**Oryza sativa Os07g0585800, NADH dehydrogenase [ubiquinone] iron-sulfur protein 4, mitochondrial**

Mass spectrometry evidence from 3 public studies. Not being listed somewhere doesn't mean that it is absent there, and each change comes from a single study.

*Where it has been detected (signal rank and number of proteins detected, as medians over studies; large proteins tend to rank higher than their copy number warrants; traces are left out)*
* leaf  #1300 of 7500 (3 studies, 940 to 2200)
* seed  #2400 of 6000 (1 study)

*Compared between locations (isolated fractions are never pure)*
* Oryza sativa; seed vs leaf: 3-fold lower (n=3)